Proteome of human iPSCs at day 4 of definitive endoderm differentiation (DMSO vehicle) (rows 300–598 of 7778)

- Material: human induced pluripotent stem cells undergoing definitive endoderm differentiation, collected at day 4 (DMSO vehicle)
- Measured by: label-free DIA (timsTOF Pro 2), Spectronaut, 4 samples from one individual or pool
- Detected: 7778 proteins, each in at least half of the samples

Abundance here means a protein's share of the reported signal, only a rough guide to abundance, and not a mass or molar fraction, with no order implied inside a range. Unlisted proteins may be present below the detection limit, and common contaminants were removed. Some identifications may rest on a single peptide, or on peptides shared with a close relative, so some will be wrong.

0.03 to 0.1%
- AARS1 Alanine--tRNA ligase, cytoplasmic [P49588]
- ACAT2 Acetyl-CoA acetyltransferase, cytosolic [Q9BWD1]
- ACO1 Cytoplasmic aconitate hydratase [P21399]
- ACOT7 Cytosolic acyl coenzyme A thioester hydrolase [O00154]
- ACTBL2 Beta-actin-like protein 2 [Q562R1]
- ACTN4 Alpha-actinin-4 [O43707]
- ACTR3 Actin-related protein 3 [P61158]
- ADH5 Alcohol dehydrogenase class-3 [P11766]
- ADRM1 Proteasomal ubiquitin receptor ADRM1 [Q16186]
- AHCY Adenosylhomocysteinase [P23526]
- AHCYL1 S-adenosylhomocysteine hydrolase-like protein 1 [O43865]
- AHNAK Neuroblast differentiation-associated protein AHNAK [Q09666]
- ALDH7A1 Alpha-aminoadipic semialdehyde dehydrogenase [P49419]
- ANP32A Acidic leucine-rich nuclear phosphoprotein 32 family member A [P39687]
- ANXA3 Annexin A3 [P12429]
- APRT Adenine phosphoribosyltransferase [P07741]
- ARF1 ADP-ribosylation factor 1 [P84077]
- ARF4 ADP-ribosylation factor 4 [P18085]
- ATIC Bifunctional purine biosynthesis protein ATIC [P31939]
- ATP1A1 Sodium/potassium-transporting ATPase subunit alpha-1 [P05023]
- ATP5MF ATP synthase F(0) complex subunit f, mitochondrial [P56134]
- ATP5PO ATP synthase peripheral stalk subunit OSCP, mitochondrial [P48047]
- BLMH Bleomycin hydrolase [Q13867]
- CACNG6 Voltage-dependent calcium channel gamma-6 subunit [Q9BXT2]
- CAD Multifunctional protein CAD [P27708]
- CAND1 Cullin-associated NEDD8-dissociated protein 1 [Q86VP6]
- CAP1 Adenylyl cyclase-associated protein 1 [Q01518]
- CAPZA1 F-actin-capping protein subunit alpha-1 [P52907]
- CAPZB F-actin-capping protein subunit beta [P47756]
- CCAR2 Cell cycle and apoptosis regulator protein 2 [Q8N163]
- CCT5 T-complex protein 1 subunit epsilon [P48643]
- CDH2 Cadherin-2 [P19022]
- CLDN6 Claudin-6 [P56747]
- CNN3 Calponin-3 [Q15417]
- COPA Coatomer subunit alpha [P53621]
- CPSF6 Cleavage and polyadenylation specificity factor subunit 6 [Q16630]
- CRKL Crk-like protein [P46109]
- CS Citrate synthase, mitochondrial [O75390]
- CSE1L Exportin-2 [P55060]
- CTNNA1 Catenin alpha-1 [P35221]
- CTSC Dipeptidyl peptidase 1 [P53634]
- CTSD Cathepsin D [P07339]
- CYFIP1 Cytoplasmic FMR1-interacting protein 1 [Q7L576]
- CYP26A1 Cytochrome P450 26A1 [O43174]
- DBN1 Drebrin [Q16643]
- DCTN2 Dynactin subunit 2 [Q13561]
- DDAH2 Putative hydrolase DDAH2 [O95865]
- DDT D-dopachrome decarboxylase [P30046]
- DENND2B DENN domain-containing protein 2B [P78524]
- DERPC Decreased expression in renal and prostate cancer protein [P0CG12]
- DHX15 ATP-dependent RNA helicase DHX15 [O43143]
- DHX9 ATP-dependent RNA helicase A [Q08211]
- DMXL2 DmX-like protein 2 [Q8TDJ6]
- DSTN Destrin [P60981]
- DYNLRB1 Dynein light chain roadblock-type 1 [Q9NP97]
- EDF1 Endothelial differentiation-related factor 1 [O60869]
- EFNB1 Ephrin-B1 [P98172]
- EIF3A Eukaryotic translation initiation factor 3 subunit A [Q14152]
- EIF3C Eukaryotic translation initiation factor 3 subunit C [Q99613]
- EIF3H Eukaryotic translation initiation factor 3 subunit H [O15372]
- EIF4A3 Eukaryotic initiation factor 4A-III [P38919]
- EIF4G1 Eukaryotic translation initiation factor 4 gamma 1 [Q04637]
- EIF4G2 Eukaryotic translation initiation factor 4 gamma 2 [P78344]
- ELAVL1 ELAV-like protein 1 [Q15717]
- ENO2 Gamma-enolase [P09104]
- ETF1 Eukaryotic peptide chain release factor subunit 1 [P62495]
- EZR Ezrin [P15311]
- FH Fumarate hydratase, mitochondrial [P07954]
- FKBP3 Peptidyl-prolyl cis-trans isomerase FKBP3 [Q00688]
- FLNC Filamin-C [Q14315]
- GARS1 Glycine--tRNA ligase [P41250]
- GLCCI1 Glucocorticoid-induced transcript 1 protein [Q86VQ1]
- GNAI2 Guanine nucleotide-binding protein G(i) subunit alpha-2 [P04899]
- GSTO1 Glutathione S-transferase omega-1 [P78417]
- HDLBP Vigilin [Q00341]
- HMGA1 High mobility group protein HMG-I/HMG-Y [P17096]
- HMGB2 High mobility group protein B2 [P26583]
- HMGCS1 Hydroxymethylglutaryl-CoA synthase, cytoplasmic [Q01581]
- HNRNPA3 Heterogeneous nuclear ribonucleoprotein A3 [P51991]
- HNRNPAB Heterogeneous nuclear ribonucleoprotein A/B [Q99729]
- HNRNPH3 Heterogeneous nuclear ribonucleoprotein H3 [P31942]
- HSD17B4 Peroxisomal multifunctional enzyme type 2 [P51659]
- IMMT MICOS complex subunit MIC60 [Q16891]
- IMPDH2 Inosine-5'-monophosphate dehydrogenase 2 [P12268]
- IPO9 Importin-9 [Q96P70]
- ISYNA1 Inositol-3-phosphate synthase 1 [Q9NPH2]
- KPNA2 Importin subunit alpha-1 [P52292]
- L1TD1 LINE-1 type transposase domain-containing protein 1 [Q5T7N2]
- LAP3 Cytosol aminopeptidase [P28838]
- LDHB L-lactate dehydrogenase B chain [P07195]
- LEFTY1 Left-right determination factor 1 [O75610]
- LMNA Prelamin-A/C [P02545]
- LMNB2 Lamin-B2 [Q03252]
- LYPLA1 Acyl-protein thioesterase 1 [O75608]
- MAGOHB Protein mago nashi homolog 2 [Q96A72]
- MAP1B Microtubule-associated protein 1B [P46821]
- MAP4 Microtubule-associated protein 4 [P27816]
- MARCKSL1 MARCKS-related protein [P49006]
- MARS1 Methionine--tRNA ligase, cytoplasmic [P56192]
- MAT2A S-adenosylmethionine synthase isoform type-2 [P31153]
- MATR3 Matrin-3 [P43243]
- MCM3 DNA replication licensing factor MCM3 [P25205]
- MCM6 DNA replication licensing factor MCM6 [Q14566]
- MCM7 DNA replication licensing factor MCM7 [P33993]
- MSH2 DNA mismatch repair protein Msh2 [P43246]
- MSH6 DNA mismatch repair protein Msh6 [P52701]
- MSN Moesin [P26038]
- MTHFD1 C-1-tetrahydrofolate synthase, cytoplasmic [P11586]
- MYH9 Myosin-9 [P35579]
- MYL6B Myosin light chain 6B [P14649]
- NAP1L4 Nucleosome assembly protein 1-like 4 [Q99733]
- NARS1 Asparagine--tRNA ligase, cytoplasmic [O43776]
- NASP Nuclear autoantigenic sperm protein [P49321]
- NDUFA8 NADH dehydrogenase [ubiquinone] 1 alpha subcomplex subunit 8 [P51970]
- NPC2 NPC intracellular cholesterol transporter 2 [P61916]
- NPM3 Nucleoplasmin-3 [O75607]
- NSFL1C NSFL1 cofactor p47 [Q9UNZ2]
- NUDC Nuclear migration protein nudC [Q9Y266]
- NUDT4 Diphosphoinositol polyphosphate phosphohydrolase 2 [Q9NZJ9]
- NUMA1 Nuclear mitotic apparatus protein 1 [Q14980]
- NUP205 Nuclear pore complex protein Nup205 [Q92621]
- NUTF2 Nuclear transport factor 2 [P61970]
- PA2G4 Proliferation-associated protein 2G4 [Q9UQ80]
- PABPC4 Polyadenylate-binding protein 4 [Q13310]
- PAFAH1B1 Platelet-activating factor acetylhydrolase IB subunit beta [P43034]
- PARK7 Parkinson disease protein 7 [Q99497]
- PDHA1 Pyruvate dehydrogenase E1 component subunit alpha, somatic form, mitochondrial [P08559]
- PDHB Pyruvate dehydrogenase E1 component subunit beta, mitochondrial [P11177]
- PGLS 6-phosphogluconolactonase [O95336]
- PLD3 5'-3' exonuclease PLD3 [Q8IV08]
- PLS3 Plastin-3 [P13797]
- PPA1 Inorganic pyrophosphatase [Q15181]
- PPM1G Protein phosphatase 1G [O15355]
- PPP2CA Serine/threonine-protein phosphatase 2A catalytic subunit alpha isoform [P67775]
- PPP2R1A Serine/threonine-protein phosphatase 2A 65 kDa regulatory subunit A alpha isoform [P30153]
- PRDX5 Peroxiredoxin-5, mitochondrial [P30044]
- PRKCSH Glucosidase 2 subunit beta [P14314]
- PRPS2 Ribose-phosphate pyrophosphokinase 2 [P11908]
- PSMA2 Proteasome subunit alpha type-2 [P25787]
- PSMA3 Proteasome subunit alpha type-3 [P25788]
- PSMA4 Proteasome subunit alpha type-4 [P25789]
- PSMA5 Proteasome subunit alpha type-5 [P28066]
- PSMA7 Proteasome subunit alpha type-7 [O14818]
- PSMB3 Proteasome subunit beta type-3 [P49720]
- PSMC2 26S proteasome regulatory subunit 7 [P35998]
- PSMC3 26S proteasome regulatory subunit 6A [P17980]
- PSMD1 26S proteasome non-ATPase regulatory subunit 1 [Q99460]
- PSMD11 26S proteasome non-ATPase regulatory subunit 11 [O00231]
- PSMD2 26S proteasome non-ATPase regulatory subunit 2 [Q13200]
- PSMD3 26S proteasome non-ATPase regulatory subunit 3 [O43242]
- PSMD6 26S proteasome non-ATPase regulatory subunit 6 [Q15008]
- PSME3 Proteasome activator complex subunit 3 [P61289]
- PTBP2 Polypyrimidine tract-binding protein 2 [Q9UKA9]
- PTGES3 Prostaglandin E synthase 3 [Q15185]
- PTGR1 Prostaglandin reductase 1 [Q14914]
- PUF60 Poly(U)-binding-splicing factor PUF60 [Q9UHX1]
- RAB1B Ras-related protein Rab-1B [Q9H0U4]
- RAB4B Ras-related protein Rab-4B [P61018]
- RAB7A Ras-related protein Rab-7a [P51149]
- RAC1 Ras-related C3 botulinum toxin substrate 1 [P63000]
- RAD18 E3 ubiquitin-protein ligase RAD18 [Q9NS91]
- RARS1 Arginine--tRNA ligase, cytoplasmic [P54136]
- RBBP4 Histone-binding protein RBBP4 [Q09028]
- RBM14 RNA-binding protein 14 [Q96PK6]
- RBM39 RNA-binding protein 39 [Q14498]
- RHOA Transforming protein RhoA [P61586]
- RPA1 Replication protein A 70 kDa DNA-binding subunit [P27694]
- RPL13A Large ribosomal subunit protein uL13 [P40429]
- RPL21 Large ribosomal subunit protein eL21 [P46778]
- RPL24 Large ribosomal subunit protein eL24 [P83731]
- RPL28 Large ribosomal subunit protein eL28 [P46779]
- RPL29 Large ribosomal subunit protein eL29 [P47914]
- RPL3 Large ribosomal subunit protein uL3 [P39023]
- RPL32 Large ribosomal subunit protein eL32 [P62910]
- RPL34 Large ribosomal subunit protein eL34 [P49207]
- RPL36 Large ribosomal subunit protein eL36 [Q9Y3U8]
- RPL5 Large ribosomal subunit protein uL18 [P46777]
- RPLP2 Large ribosomal subunit protein P2 [P05387]
- RPN2 Dolichyl-diphosphooligosaccharide--protein glycosyltransferase subunit 2 [P04844]
- RPS11 Small ribosomal subunit protein uS17 [P62280]
- RPS19 Small ribosomal subunit protein eS19 [P39019]
- RPS26 Small ribosomal subunit protein eS26 [P62854]
- RPS27L Ribosomal protein eS27-like [Q71UM5]
- RRBP1 Ribosome-binding protein 1 [Q9P2E9]
- RUVBL2 RuvB-like 2 [Q9Y230]
- S100A13 Protein S100-A13 [Q99584]
- SAFB Scaffold attachment factor B1 [Q15424]
- SALL4 Sal-like protein 4 [Q9UJQ4]
- SEC61B Protein transport protein Sec61 subunit beta [P60468]
- SEPTIN7 Septin-7 [Q16181]
- SERBP1 SERPINE1 mRNA-binding protein 1 [Q8NC51]
- SERPINB8 Serpin B8 [P50452]
- SF1 Splicing factor 1 [Q15637]
- SFRP1 Secreted frizzled-related protein 1 [Q8N474]
- SFXN1 Sideroflexin-1 [Q9H9B4]
- SLC11A2 Natural resistance-associated macrophage protein 2 [P49281]
- SLC25A11 Mitochondrial 2-oxoglutarate/malate carrier protein [Q02978]
- SLC25A4 ADP/ATP translocase 1 [P12235]
- SLC25A6 ADP/ATP translocase 3 [P12236]
- SMARCA4 SWI/SNF-related matrix-associated actin-dependent regulator of chromatin subfamily A member 4 [P51532]
- SNAPC1 snRNA-activating protein complex subunit 1 [Q16533]
- SNRNP70 U1 small nuclear ribonucleoprotein 70 kDa [P08621]
- SNRPD2 Small nuclear ribonucleoprotein Sm D2 [P62316]
- SPTAN1 Spectrin alpha chain, non-erythrocytic 1 [Q13813]
- SPTBN1 Spectrin beta chain, non-erythrocytic 1 [Q01082]
- SRM Spermidine synthase [P19623]
- SRP9 Signal recognition particle 9 kDa protein [P49458]
- SRRM2 Serine/arginine repetitive matrix protein 2 [Q9UQ35]
- SRSF3 Serine/arginine-rich splicing factor 3 [P84103]
- SSR1 Translocon-associated protein subunit alpha [P43307]
- STK26 Serine/threonine-protein kinase 26 [Q9P289]
- STMN2 Stathmin-2 [Q93045]
- SUGT1 Protein SGT1 homolog [Q9Y2Z0]
- SUPT16H FACT complex subunit SPT16 [Q9Y5B9]
- TBCA Tubulin-specific chaperone A [O75347]
- TBCC Tubulin-specific chaperone C [Q15814]
- TCP1 T-complex protein 1 subunit alpha [P17987]
- TLN1 Talin-1 [Q9Y490]
- TMSB4X Thymosin beta-4 [P62328]
- TOP1 DNA topoisomerase 1 [P11387]
- TOP2A DNA topoisomerase 2-alpha [P11388]
- TOP2B DNA topoisomerase 2-beta [Q02880]
- TPM3 Tropomyosin alpha-3 chain [P06753]
- TPR Nucleoprotein TPR [P12270]
- TUBB2A Tubulin beta-2A chain [Q13885]
- TUFM Elongation factor Tu, mitochondrial [P49411]
- UBE2N Ubiquitin-conjugating enzyme E2 N [P61088]
- UGDH UDP-glucose 6-dehydrogenase [O60701]
- UPF1 Regulator of nonsense transcripts 1 [Q92900]
- USP11 Ubiquitin carboxyl-terminal hydrolase 11 [P51784]
- USP14 Ubiquitin carboxyl-terminal hydrolase 14 [P54578]
- USP24 Ubiquitin carboxyl-terminal hydrolase 24 [Q9UPU5]
- VANGL1 Vang-like protein 1 [Q8TAA9]
- VAPB Vesicle-associated membrane protein-associated protein B/C [O95292]
- VARS1 Valine--tRNA ligase [P26640]
- VDAC1 Non-selective voltage-gated ion channel VDAC1 [P21796]
- WARS1 Tryptophan--tRNA ligase, cytoplasmic [P23381]
- WDHD1 WD repeat and HMG-box DNA-binding protein 1 [O75717]
- YBX1 Y-box-binding protein 1 [P67809]
- YWHAE 14-3-3 protein epsilon [P62258]
- YWHAH 14-3-3 protein eta [Q04917]
- ZYX Zyxin [Q15942]

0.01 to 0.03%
- AKR1A1 Aldo-keto reductase family 1 member A1 [P14550]
- AKR1B15 Aldo-keto reductase family 1 member B15 [C9JRZ8]
- ALDH2 Aldehyde dehydrogenase, mitochondrial [P05091]
- AP2B1 AP-2 complex subunit beta [P63010]
- ATP2A2 Sarcoplasmic/endoplasmic reticulum calcium ATPase 2 [P16615]
- ATP6V1F V-type proton ATPase subunit F [Q16864]
- BAX Apoptosis regulator BAX [Q07812]
- CBX5 Chromobox protein homolog 5 [P45973]
- CDK1 Cyclin-dependent kinase 1 [P06493]
- COPB2 Coatomer subunit beta' [P35606]
- CORO1C Coronin-1C [Q9ULV4]
- CTNND1 Catenin delta-1 [O60716]
- EDC4 Enhancer of mRNA-decapping protein 4 [Q6P2E9]
- EIF3F Eukaryotic translation initiation factor 3 subunit F [O00303]
- EPHX1 Epoxide hydrolase 1 [P07099]
- FDFT1 Squalene synthase [P37268]
- FERMT2 Fermitin family homolog 2 [Q96AC1]
- FKBP10 Peptidyl-prolyl cis-trans isomerase FKBP10 [Q96AY3]
- GLRX3 Glutaredoxin-3 [O76003]
- GPC4 Glypican-4 [O75487]
- H2AC21 Histone H2A type 2-B [Q8IUE6]
- HSPA13 Heat shock 70 kDa protein 13 [P48723]
- HSPB1 Heat shock protein beta-1 [P04792]
- IARS1 Isoleucine--tRNA ligase, cytoplasmic [P41252]
- ISOC1 Isochorismatase domain-containing protein 1 [Q96CN7]
- KPNA6 Importin subunit alpha-7 [O60684]
- MCM4 DNA replication licensing factor MCM4 [P33991]
- MDN1 Midasin [Q9NU22]
- NAMPT Nicotinamide phosphoribosyltransferase [P43490]
- NOP9 Nucleolar protein 9 [Q86U38]
- NRAS GTPase NRas [P01111]
- NUDT21 Cleavage and polyadenylation specificity factor subunit 5 [O43809]
- PCNP PEST proteolytic signal-containing nuclear protein [Q8WW12]
- PMPCB Mitochondrial-processing peptidase subunit beta [O75439]
- PNMA8C Paraneoplastic antigen-like protein 8C [A0A1B0GUJ8]
- PSMC5 26S proteasome regulatory subunit 8 [P62195]
- RAB2A Ras-related protein Rab-2A [P61019]
- RANBP1 Ran-specific GTPase-activating protein [P43487]
- RBX1 E3 ubiquitin-protein ligase RBX1 [P62877]
- RPL35A Large ribosomal subunit protein eL33 [P18077]
- RPL9 Large ribosomal subunit protein uL6 [P32969]
- RPS14 Small ribosomal subunit protein uS11 [P62263]
- RTCB RNA-splicing ligase RtcB homolog [Q9Y3I0]
- RTF1 RNA polymerase-associated protein RTF1 homolog [Q92541]
- SERPINB6 Serpin B6 [P35237]
- SF3B1 Splicing factor 3B subunit 1 [O75533]
- SF3B2 Splicing factor 3B subunit 2 [Q13435]
- SHMT2 Serine hydroxymethyltransferase, mitochondrial [P34897]
- SLC25A24 Mitochondrial adenyl nucleotide antiporter SLC25A24 [Q6NUK1]
- TFRC Transferrin receptor protein 1 [P02786]
- TMEM109 Voltage-gated monoatomic cation channel TMEM109 [Q9BVC6]
- TMSB10 Thymosin beta-10 [P63313]
- TONSL Tonsoku-like protein [Q96HA7]
- TRAP1 Heat shock protein 75 kDa, mitochondrial [Q12931]
- UCHL1 Ubiquitin carboxyl-terminal hydrolase isozyme L1 [P09936]
- UFD1 Ubiquitin recognition factor in ER-associated degradation protein 1 [Q92890]
- UGGT1 UDP-glucose:glycoprotein glucosyltransferase 1 [Q9NYU2]